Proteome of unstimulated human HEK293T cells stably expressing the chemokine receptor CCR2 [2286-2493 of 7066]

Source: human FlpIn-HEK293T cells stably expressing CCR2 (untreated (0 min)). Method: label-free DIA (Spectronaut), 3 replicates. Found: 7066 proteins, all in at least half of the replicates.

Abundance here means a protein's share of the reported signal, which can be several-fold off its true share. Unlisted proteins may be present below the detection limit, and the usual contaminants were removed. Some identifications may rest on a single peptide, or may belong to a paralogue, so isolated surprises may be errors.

2286. CIAO1 (Probable cytosolic iron-sulfur protein assembly protein CIAO1)	39 ppm
2287. CAT (Catalase)	39 ppm
2288. SKIC3 (Superkiller complex protein 3)	39 ppm
2289. NIT2 (Omega-amidase NIT2)	39 ppm
2290. STXBP3 (Syntaxin-binding protein 3)	39 ppm
2291. COPS7A (COP9 signalosome complex subunit 7a)	39 ppm
2292. GATD1 (Glutamine amidotransferase-like class 1 domain-containing protein 1)	39 ppm
2293. SCCPDH (Saccharopine dehydrogenase-like oxidoreductase)	38 ppm
2294. EMC2 (ER membrane protein complex subunit 2)	38 ppm
2295. NGDN (Neuroguidin)	38 ppm
2296. GABARAPL2 (Gamma-aminobutyric acid receptor-associated protein-like 2)	38 ppm
2297. TMEM258 (Dolichyl-diphosphooligosaccharide--protein glycosyltransferase subunit TMEM258)	38 ppm
2298. GLYR1 (Cytokine-like nuclear factor N-PAC)	38 ppm
2299. PHPT1 (14 kDa phosphohistidine phosphatase)	38 ppm
2300. NCAPG2 (Condensin-2 complex subunit G2)	38 ppm
2301. TPP1 (Tripeptidyl-peptidase 1)	38 ppm
2302. PSME2 (Proteasome activator complex subunit 2)	38 ppm
2303. IER3IP1 (Immediate early response 3-interacting protein 1)	38 ppm
2304. FTH1 (Ferritin heavy chain)	38 ppm
2305. RBM26 (RNA-binding protein 26)	38 ppm
2306. LRBA (Lipopolysaccharide-responsive and beige-like anchor protein)	38 ppm
2307. LIN7C (Protein lin-7 homolog C)	38 ppm
2308. PPM1F (Protein phosphatase 1F)	38 ppm
2309. SMARCB1 (SWI/SNF-related matrix-associated actin-dependent regulator of chromatin subfamily B member 1)	38 ppm
2310. ARF5 (ADP-ribosylation factor 5)	38 ppm
2311. NCBP2 (Nuclear cap-binding protein subunit 2)	38 ppm
2312. SAMD4B (Protein Smaug homolog 2)	38 ppm
2313. LEO1 (RNA polymerase-associated protein LEO1)	38 ppm
2314. SMPD4 (Sphingomyelin phosphodiesterase 4)	38 ppm
2315. EEA1 (Early endosome antigen 1)	38 ppm
2316. FANCI (Fanconi anemia group I protein)	38 ppm
2317. MTPAP (Poly(A) RNA polymerase, mitochondrial)	38 ppm
2318. DYNC2H1 (Cytoplasmic dynein 2 heavy chain 1)	38 ppm
2319. UBLCP1 (Ubiquitin-like domain-containing CTD phosphatase 1)	38 ppm
2320. UTP20 (Small subunit processome component 20 homolog)	38 ppm
2321. SYNJ2BP (Synaptojanin-2-binding protein)	38 ppm
2322. BCAT2 (Branched-chain-amino-acid aminotransferase, mitochondrial)	38 ppm
2323. GSTM3 (Glutathione S-transferase Mu 3)	38 ppm
2324. RNF20 (E3 ubiquitin-protein ligase BRE1A)	38 ppm
2325. FANCD2 (Fanconi anemia group D2 protein)	38 ppm
2326. PARN (Poly(A)-specific ribonuclease PARN)	38 ppm
2327. MORF4L2 (Mortality factor 4-like protein 2)	38 ppm
2328. YBEY (Endoribonuclease YbeY)	38 ppm
2329. FAHD2A (Oxaloacetate tautomerase FAHD2A, mitochondrial)	38 ppm
2330. MYEF2 (Myelin expression factor 2)	38 ppm
2331. NOL11 (Nucleolar protein 11)	38 ppm
2332. SHTN1 (Shootin-1)	38 ppm
2333. WDR33 (pre-mRNA 3' end processing protein WDR33)	38 ppm
2334. MRPL48 (Large ribosomal subunit protein mL48)	38 ppm
2335. CCDC134 (Coiled-coil domain-containing protein 134)	38 ppm
2336. TRMT10C (tRNA methyltransferase 10 homolog C)	37 ppm
2337. MAP2K6 (Dual specificity mitogen-activated protein kinase kinase 6)	37 ppm
2338. NLE1 (Notchless protein homolog 1)	37 ppm
2339. FLAD1 (FAD synthase)	37 ppm
2340. SAP30BP (SAP30-binding protein)	37 ppm
2341. IPO8 (Importin-8)	37 ppm
2342. CLPTM1 (Putative lipid scramblase CLPTM1)	37 ppm
2343. MAGED1 (Melanoma-associated antigen D1)	37 ppm
2344. RRBP1 (Ribosome-binding protein 1)	37 ppm
2345. MTA3 (Metastasis-associated protein MTA3)	37 ppm
2346. TJP1 (Tight junction protein 1)	37 ppm
2347. TMED2 (Transmembrane emp24 domain-containing protein 2)	37 ppm
2348. TNPO2 (Transportin-2)	37 ppm
2349. CLPTM1L (Lipid scramblase CLPTM1L)	37 ppm
2350. PPHLN1 (Periphilin-1)	37 ppm
2351. MRPS35 (Small ribosomal subunit protein mS35)	37 ppm
2352. SETD3 (Actin-histidine N-methyltransferase)	37 ppm
2353. MRPL37 (Large ribosomal subunit protein mL37)	37 ppm
2354. NFU1 (NFU1 iron-sulfur cluster scaffold homolog, mitochondrial)	37 ppm
2355. HIRIP3 (HIRA-interacting protein 3)	37 ppm
2356. UPF3B (Regulator of nonsense transcripts 3B)	37 ppm
2357. RETREG3 (Reticulophagy regulator 3)	37 ppm
2358. COMMD3 (COMM domain-containing protein 3)	37 ppm
2359. RAB6A (Ras-related protein Rab-6A)	37 ppm
2360. FBXO22 (F-box only protein 22)	37 ppm
2361. SRSF4 (Serine/arginine-rich splicing factor 4)	37 ppm
2362. XPNPEP1 (Xaa-Pro aminopeptidase 1)	37 ppm
2363. GMPPA (Mannose-1-phosphate guanylyltransferase regulatory subunit alpha)	37 ppm
2364. RAB3GAP2 (Rab3 GTPase-activating protein non-catalytic subunit)	37 ppm
2365. PUM3 (Pumilio homolog 3)	37 ppm
2366. RELA (Transcription factor p65)	37 ppm
2367. RDH11 (Retinol dehydrogenase 11)	37 ppm
2368. PRPF38A (Pre-mRNA-splicing factor 38A)	37 ppm
2369. MRPL50 (Large ribosomal subunit protein mL50)	37 ppm
2370. TJP2 (Tight junction protein 2)	37 ppm
2371. KPNA4 (Importin subunit alpha-3)	37 ppm
2372. GTF3C3 (General transcription factor 3C polypeptide 3)	37 ppm
2373. MLLT11 (Protein AF1q)	37 ppm
2374. ZPR1 (Zinc finger protein ZPR1)	36 ppm
2375. NUP160 (Nuclear pore complex protein Nup160)	36 ppm
2376. REEP4 (Receptor expression-enhancing protein 4)	36 ppm
2377. SEC13 (Protein SEC13 homolog)	36 ppm
2378. RSL24D1 (Probable ribosome biogenesis protein RLP24)	36 ppm
2379. ACO1 (Cytoplasmic aconitate hydratase)	36 ppm
2380. TUBGCP2 (Gamma-tubulin complex component 2)	36 ppm
2381. VPS53 (Vacuolar protein sorting-associated protein 53 homolog)	36 ppm
2382. BRAT1 (Integrator complex assembly factor BRAT1)	36 ppm
2383. CNOT2 (CCR4-NOT transcription complex subunit 2)	36 ppm
2384. QTRT2 (Queuine tRNA-ribosyltransferase accessory subunit 2)	36 ppm
2385. PPM1B (Protein phosphatase 1B)	36 ppm
2386. VPS25 (Vacuolar protein-sorting-associated protein 25)	36 ppm
2387. PPP2R5C (Serine/threonine-protein phosphatase 2A 56 kDa regulatory subunit gamma isoform)	36 ppm
2388. PDS5B (Sister chromatid cohesion protein PDS5 homolog B)	36 ppm
2389. TWF2 (Twinfilin-2)	36 ppm
2390. MRPL24 (Large ribosomal subunit protein uL24m)	36 ppm
2391. AP4S1 (AP-4 complex subunit sigma-1)	36 ppm
2392. CTSC (Dipeptidyl peptidase 1)	36 ppm
2393. ZCCHC8 (Zinc finger CCHC domain-containing protein 8)	36 ppm
2394. MAPK3 (Mitogen-activated protein kinase 3)	36 ppm
2395. THOC6 (THO complex subunit 6)	36 ppm
2396. SNX5 (Sorting nexin-5)	36 ppm
2397. MTOR (Serine/threonine-protein kinase mTOR)	36 ppm
2398. RPP25L (Ribonuclease P protein subunit p25-like protein)	36 ppm
2399. TSFM (Elongation factor Ts, mitochondrial)	36 ppm
2400. PUS7 (Pseudouridylate synthase 7 homolog)	36 ppm
2401. GUSB (Beta-glucuronidase)	36 ppm
2402. MRPL55 (Large ribosomal subunit protein mL55)	36 ppm
2403. CEP170 (Centrosomal protein of 170 kDa)	36 ppm
2404. MRM3 (rRNA methyltransferase 3, mitochondrial)	36 ppm
2405. WDR3 (WD repeat-containing protein 3)	36 ppm
2406. PPT1 (Palmitoyl-protein thioesterase 1)	36 ppm
2407. TOMM6 (Mitochondrial import receptor subunit TOM6 homolog)	36 ppm
2408. YES1 (Tyrosine-protein kinase Yes)	36 ppm
2409. NUP85 (Nuclear pore complex protein Nup85)	36 ppm
2410. FAR1 (Fatty acyl-CoA reductase 1)	36 ppm
2411. CLPB (Mitochondrial disaggregase)	36 ppm
2412. LPCAT1 (Lysophosphatidylcholine acyltransferase 1)	35 ppm
2413. VPS29 (Vacuolar protein sorting-associated protein 29)	35 ppm
2414. DYNC1I2 (Cytoplasmic dynein 1 intermediate chain 2)	35 ppm
2415. GPALPP1 (GPALPP motifs-containing protein 1)	35 ppm
2416. DBT (Lipoamide acyltransferase component of branched-chain alpha-keto acid dehydrogenase complex, mitochondrial)	35 ppm
2417. TRMT6 (tRNA (adenine(58)-N(1))-methyltransferase non-catalytic subunit TRM6)	35 ppm
2418. NXN (Nucleoredoxin)	35 ppm
2419. CASP7 (Caspase-7)	35 ppm
2420. DNAJC10 (DnaJ homolog subfamily C member 10)	35 ppm
2421. TXN2 (Thioredoxin, mitochondrial)	35 ppm
2422. IRF2BP1 (Interferon regulatory factor 2-binding protein 1)	35 ppm
2423. RPRD2 (Regulation of nuclear pre-mRNA domain-containing protein 2)	35 ppm
2424. OTULIN (Ubiquitin thioesterase otulin)	35 ppm
2425. SUCLG2 (Succinate--CoA ligase [GDP-forming] subunit beta, mitochondrial)	35 ppm
2426. RABAC1 (Prenylated Rab acceptor protein 1)	35 ppm
2427. TXNDC9 (Thioredoxin domain-containing protein 9)	35 ppm
2428. NDUFA10 (NADH dehydrogenase [ubiquinone] 1 alpha subcomplex subunit 10, mitochondrial)	35 ppm
2429. UBAP2 (Ubiquitin-associated protein 2)	35 ppm
2430. NCKAP1 (Nck-associated protein 1)	35 ppm
2431. MRPS2 (Small ribosomal subunit protein uS2m)	35 ppm
2432. OPA1 (Dynamin-like GTPase OPA1, mitochondrial)	35 ppm
2433. POLR1G (DNA-directed RNA polymerase I subunit RPA34)	35 ppm
2434. CD2BP2 (CD2 antigen cytoplasmic tail-binding protein 2)	35 ppm
2435. CETN2 (Centrin-2)	35 ppm
2436. MPHOSPH10 (U3 small nucleolar ribonucleoprotein protein MPP10)	35 ppm
2437. RAP1A (Ras-related protein Rap-1A)	35 ppm
2438. NIT1 (Deaminated glutathione amidase)	35 ppm
2439. TRNT1 (CCA tRNA nucleotidyltransferase 1, mitochondrial)	35 ppm
2440. CHAF1A (Chromatin assembly factor 1 subunit A)	35 ppm
2441. NOP14 (Nucleolar protein 14)	35 ppm
2442. EMC10 (ER membrane protein complex subunit 10)	35 ppm
2443. WASHC2C (WASH complex subunit 2C)	35 ppm
2444. SOAT1 (Sterol O-acyltransferase 1)	35 ppm
2445. ARFIP1 (Arfaptin-1)	35 ppm
2446. CCS (Copper chaperone for superoxide dismutase)	34 ppm
2447. BCL10 (B-cell lymphoma/leukemia 10)	34 ppm
2448. SIN3A (Paired amphipathic helix protein Sin3a)	34 ppm
2449. TTK (Dual specificity protein kinase TTK)	34 ppm
2450. LRRC41 (Leucine-rich repeat-containing protein 41)	34 ppm
2451. ACSL4 (Long-chain-fatty-acid--CoA ligase 4)	34 ppm
2452. WAPL (Wings apart-like protein homolog)	34 ppm
2453. MIPEP (Mitochondrial intermediate peptidase)	34 ppm
2454. FASTKD2 (FAST kinase domain-containing protein 2, mitochondrial)	34 ppm
2455. GLB1 (Beta-galactosidase)	34 ppm
2456. NDUFB1 (NADH dehydrogenase [ubiquinone] 1 beta subcomplex subunit 1)	34 ppm
2457. SPAG7 (Sperm-associated antigen 7)	34 ppm
2458. MCAT (Malonyl-CoA-acyl carrier protein transacylase, mitochondrial)	34 ppm
2459. ARL1 (ADP-ribosylation factor-like protein 1)	34 ppm
2460. PICALM (Phosphatidylinositol-binding clathrin assembly protein)	34 ppm
2461. SSR3 (Translocon-associated protein subunit gamma)	34 ppm
2462. CEP250 (Centrosome-associated protein CEP250)	34 ppm
2463. BRD4 (Bromodomain-containing protein 4)	34 ppm
2464. ILVBL (2-hydroxyacyl-CoA lyase 2)	34 ppm
2465. RACGAP1 (Rac GTPase-activating protein 1)	34 ppm
2466. C1orf122 (Uncharacterized protein C1orf122)	34 ppm
2467. FECH (Ferrochelatase, mitochondrial)	34 ppm
2468. DHCR24 (Delta(24)-sterol reductase)	34 ppm
2469. NUDT16 (U8 snoRNA-decapping enzyme)	34 ppm
2470. TLN2 (Talin-2)	34 ppm
2471. SPC25 (Kinetochore protein Spc25)	34 ppm
2472. SCYL2 (SCY1-like protein 2)	34 ppm
2473. PRRC1 (Protein PRRC1)	34 ppm
2474. NELFE (Negative elongation factor E)	34 ppm
2475. THUMPD1 (THUMP domain-containing protein 1)	34 ppm
2476. GCLC (Glutamate--cysteine ligase catalytic subunit)	34 ppm
2477. MKRN2 (E3 ubiquitin-protein ligase makorin-2)	34 ppm
2478. KDM3B (Lysine-specific demethylase 3B)	34 ppm
2479. MAN2B1 (Lysosomal alpha-mannosidase)	34 ppm
2480. VPS36 (Vacuolar protein-sorting-associated protein 36)	34 ppm
2481. CHMP5 (Charged multivesicular body protein 5)	33 ppm
2482. PNISR (Arginine/serine-rich protein PNISR)	33 ppm
2483. HDAC4 (Histone deacetylase 4)	33 ppm
2484. COQ8A (Atypical kinase COQ8A, mitochondrial)	33 ppm
2485. ANKFY1 (Rabankyrin-5)	33 ppm
2486. AGFG1 (Arf-GAP domain and FG repeat-containing protein 1)	33 ppm
2487. CYFIP2 (Cytoplasmic FMR1-interacting protein 2)	33 ppm
2488. ATP6AP2 (Renin receptor)	33 ppm
2489. FBXO7 (F-box only protein 7)	33 ppm
2490. GUK1 (Guanylate kinase)	33 ppm
2491. KIAA1671 (Uncharacterized protein KIAA1671)	33 ppm
2492. VWA8 (von Willebrand factor A domain-containing protein 8)	33 ppm
2493. URM1 (Ubiquitin-related modifier 1)	33 ppm